# Amino acids, nucleosides and related metabolites in urine of human adults with gallstones classed as Liver Qi Stagnation

Urine was collected from adults with gallstones (cholelithiasis) who were classed under the traditional Chinese medicine syndrome 'Liver Qi Stagnation'. It was analysed with a targeted, calibrated HILIC LC-MRM panel of amino acids, their derivatives, modified nucleosides and related small molecules. Traditional Chinese medicine divides gallstone patients into syndromes using symptoms and signs, and 'Liver Qi Stagnation' and 'Liver-Gallbladder Damp-Heat' are the two main ones.

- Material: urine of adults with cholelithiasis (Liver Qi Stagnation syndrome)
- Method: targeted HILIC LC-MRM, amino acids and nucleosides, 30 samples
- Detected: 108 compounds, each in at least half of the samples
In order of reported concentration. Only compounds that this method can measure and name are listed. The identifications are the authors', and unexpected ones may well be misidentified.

| rank | molecule |
| --- | --- |
| 1 | Creatinine |
| 2 | Phenylacetylglutamine |
| 3 | Uric acid |
| 4 | Tryptophan betaine |
| 5 | Lysine |
| 6 | Glutamine |
| 7 | Taurine |
| 8 | N-Acetyltryptophan |
| 9 | Glutamic acid |
| 10 | SDMA |
| 11 | Cystine |
| 12 | Guanidoacetic acid |
| 13 | Xanthine |
| 14 | Pyroglutamic acid |
| 15 | Serine |
| 16 | Histidine |
| 17 | Pseudouridine |
| 18 | 2-Pyrrolidinone |
| 19 | 1-Methylhistidine |
| 20 | 1-Methylinosine |
| 21 | 7-Methylguanine |
| 22 | Alanine |
| 23 | Carnitine |
| 24 | Trimethylamine N-oxide |
| 25 | Betaine |
| 26 | Creatine |
| 27 | Threonine |
| 28 | Dihydrouridine |
| 29 | Glycine |
| 30 | Tryptophan |
| 31 | Asparagine |
| 32 | Ethanolamine |
| 33 | Tyrosine |
| 34 | N1-Methyl-2-pyridone-5-carboxamide |
| 35 | Dihydrothymine |
| 36 | Phenylalanine |
| 37 | Pantothenic acid |
| 38 | 3-Methylhistidine |
| 39 | N2,N2-Dimethylguanosine |
| 40 | Hypoxanthine |
| 41 | Choline |
| 42 | 1-Methylnicotinamide |
| 43 | Aminoadipic acid |
| 44 | Leucine |
| 45 | Valine |
| 46 | N-Acetylvaline |
| 47 | 1-Methylguanosine |
| 48 | 4-Acetamidobutanoic acid |
| 49 | Arginine |
| 50 | Trigonelline |
| 51 | N-Acetylglutamic acid |
| 52 | N-Acetylglutamine |
| 53 | Uracil |
| 54 | Indoleacetic acid |
| 55 | N-alpha-Acetylarginine |
| 56 | N6-Acetyllysine |
| 57 | N-Acetyl-beta-alanine |
| 58 | Orotic acid |
| 59 | N-Acetyltyrosine |
| 60 | 5-Methyluridine |
| 61 | O-Acetylserine |
| 62 | 2-Aminobutyric acid |
| 63 | Hydroxyproline |
| 64 | S-Adenosylhomocysteine |
| 65 | N-Acetylleucine |
| 66 | N-Acetyllysine |
| 67 | Citrulline |
| 68 | Homoarginine |
| 69 | N-Acetylthreonine |
| 70 | Adenosine |
| 71 | Ornithine |
| 72 | Aspartic acid |
| 73 | 4-Pyridoxic acid |
| 74 | Kynurenine |
| 75 | N-Acetylhistidine |
| 76 | Proline |
| 77 | Carnosine |
| 78 | Uridine |
| 79 | beta-Alanine |
| 80 | Dimethylglycine |
| 81 | 4-Guanidinobutanoic acid |
| 82 | 3-Aminobutanoic acid |
| 83 | Tryptamine |
| 84 | Trimethylamine |
| 85 | Methionine |
| 86 | Isoleucine |
| 87 | Serotonin |
| 88 | Anserine |
| 89 | Sarcosine |
| 90 | Cytidine |
| 91 | N2-Methylguanine |
| 92 | 3-Methoxytyrosine |
| 93 | Thymidine |
| 94 | N-Acetylalanine |
| 95 | Nicotinamide |
| 96 | N-Acetylphenylalanine |
| 97 | GABA |
| 98 | Methionine sulfoxide |
| 99 | Pipecolic acid |
| 100 | 2'-O-Methyluridine |
| 101 | Norvaline |
| 102 | Ergothioneine |
| 103 | N-Formylmethionine |
| 104 | N-Acetylornithine |
| 105 | Leucyl-glycine |
| 106 | N-Acetylmethionine |
| 107 | Histamine |
| 108 | Melatonin |

The most abundant compounds in this panel are creatinine, phenylacetylglutamine and uric acid, much as in healthy urine. Modified nucleosides from RNA turnover, such as pseudouridine and 1-methylinosine, are also prominent.